## Saccharomyces cerevisiae MDL2, ATP-dependent permease MDL2, mitochondrial

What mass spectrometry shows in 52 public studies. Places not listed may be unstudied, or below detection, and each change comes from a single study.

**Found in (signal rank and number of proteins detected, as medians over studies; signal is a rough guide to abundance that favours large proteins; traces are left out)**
- cultured cells  no. 1900 of 3800 (36 studies, middle half 1500 to 2300)
- meiotic cells  no. 1600 of 2600 (1 study)

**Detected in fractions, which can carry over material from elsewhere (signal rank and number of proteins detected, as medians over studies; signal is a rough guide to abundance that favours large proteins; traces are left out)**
- cultured cells, ER membranes, Rtn1 immunoisolation  no. 320 of 2300 (1 study)
- cultured cells, ER membranes, Elo3 immunoisolation  no. 320 of 2100 (1 study)
- cultured cells, mitochondria  no. 480 of 2700 (6 studies, 150 to 890)
- cultured cells, vacuolar membrane  no. 570 of 2600 (1 study)
- cultured cells, nucleus  no. 820 of 3400 (1 study)

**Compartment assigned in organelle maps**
- mitochondrion  yeast cells

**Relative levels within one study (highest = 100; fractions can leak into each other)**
- fractions of cultured cells: carbonate-washed membranes 100, ER membranes, Rtn1 immunoisolation 81, crude membranes 44, whole 31
- fractions of cultured cells: 3,000 g pellet 100, 1,000 g pellet 79, 6,000 g pellet 28

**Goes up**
- wild-type Saccharomyces cerevisiae cells grown in SCD medium | tunicamycin (4 h) vs untreated | 2.2x (n=4)
- Saccharomyces cerevisiae BY4741 cells grown in YPD | 41°C for 4 h vs 25°C, in wild-type | 2.8x (n=3)
- Saccharomyces cerevisiae cells | ethanol vs glucose as carbon source, wild type | 11x (n=4)
- whole cells of Saccharomyces cerevisiae strain BY4741 | oleate vs glucose as carbon source | 1.5x (n=4)

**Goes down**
- Saccharomyces cerevisiae chemostat cultures at dilution rate 0.2 per hour | nitrogen limitation (C/N 50) vs carbon limitation | 1.3x (n=2)
- Saccharomyces cerevisiae cells grown in synthetic complete glucose medium | ups1Δ vs wild type | 3.6x (n=4)
- Saccharomyces cerevisiae cells | 42 °C for 60 min vs 25 °C, Hsf1-depleted Msn2/4-deleted cells | 2.9x (n=3)
- mitochondria isolated from Saccharomyces cerevisiae YPH499 cells | Sam37 S194E,S199E,T201E phosphomimetic mutant vs wild type, both at 37 °C | 1.6x (n=4)

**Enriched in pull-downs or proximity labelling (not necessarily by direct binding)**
- anti-HA pull-downs from Saccharomyces cerevisiae cell lysates | HA-PUB1 WT pull-down vs background control pull-down | 3.7x (n=5)
- anti-HA pull-downs from Saccharomyces cerevisiae cell lysates | HA-PUB1 mutant N pull-down vs background control pull-down | 2.2x (n=5)
- cobalt-affinity pull-downs from UV-irradiated Saccharomyces cerevisiae W303 cells | His-Hsc82 pull-down vs untagged strain pull-down | quantified only in His-Hsc82 WT (n=3)
- anti-ALFA pull-downs from Saccharomyces cerevisiae cells | ALFA-tagged Lcb1 lacking transmembrane helix 1 pull-down vs untagged control pull-down | 4.2x (n=3)

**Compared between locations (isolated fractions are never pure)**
- Saccharomyces cerevisiae cells expressing Elo3 bait grown in SCD complete medium | Elo3-isolated ER membranes vs whole cell lysate | 5.6x higher (n=3)
- Saccharomyces cerevisiae cells expressing Rtn1 bait grown in SCD complete medium | Rtn1-isolated ER membranes vs whole cell lysate | 5.3x higher (n=3)